NIPBL (Nipped-B protein) in Cavia porcellus

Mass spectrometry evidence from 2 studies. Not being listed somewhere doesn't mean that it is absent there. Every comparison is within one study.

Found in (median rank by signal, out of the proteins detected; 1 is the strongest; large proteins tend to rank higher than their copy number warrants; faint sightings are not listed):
  retina — rank 1700 of 6600 (1 study)
  choroid — rank 3400 of 6700 (1 study)
  sclera — rank 3700 of 6100 (1 study)

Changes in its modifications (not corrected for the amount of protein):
  S2588 phosphorylation (XP_005003854.1): aortic constriction plus isoproterenol heart failure vs sham control, in left ventricle free wall of guinea pig hearts: 1.5-fold higher (n=4)